Title: PCMT1 – Protein-L-isoaspartate(D-aspartate) O-methyltransferase in Macaca fascicularis

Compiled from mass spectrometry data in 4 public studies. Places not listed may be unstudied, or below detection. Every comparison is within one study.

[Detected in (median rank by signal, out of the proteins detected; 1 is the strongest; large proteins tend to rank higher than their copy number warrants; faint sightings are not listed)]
  spinal cord — rank 160 of 5200 (1 study)
  cerebral cortex — rank 200 of 5300 (1 study)
  sperm — rank 440 of 1500 (1 study)
  liver — rank 1200 of 4300 (1 study)

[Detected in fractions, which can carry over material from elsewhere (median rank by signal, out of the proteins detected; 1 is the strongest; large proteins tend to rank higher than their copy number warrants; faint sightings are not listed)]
  cerebral cortex, synaptosomes — rank 130 of 7900 (1 study)